**SPTLC2 protein (SPTLC2), Bos taurus [A5PKM3]**

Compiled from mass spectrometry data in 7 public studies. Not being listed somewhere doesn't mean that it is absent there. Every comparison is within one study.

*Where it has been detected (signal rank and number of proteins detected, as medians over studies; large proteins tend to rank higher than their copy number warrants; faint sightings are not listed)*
  granulosa cells | #1200 of 4100 (1 study)
  blastocyst | #1300 of 2200 (2 studies)
  myoblasts | #2000 of 4800 (1 study)
  rumen epithelium | #1600 of 3000 (1 study)
  MDBK cells (Bos taurus with Caprine alphaherpesvirus 1) | #1800 of 3100 (1 study)
  MDBK cells | #1900 of 3100 (1 study)
  kidney | #3400 of 5200 (1 study)

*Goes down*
  conventional differentiation medium vs undifferentiated myoblasts in myoblast medium, in primary bovine myoblast lines derived from skeletal muscle and expanded in culture: 2× (n=2)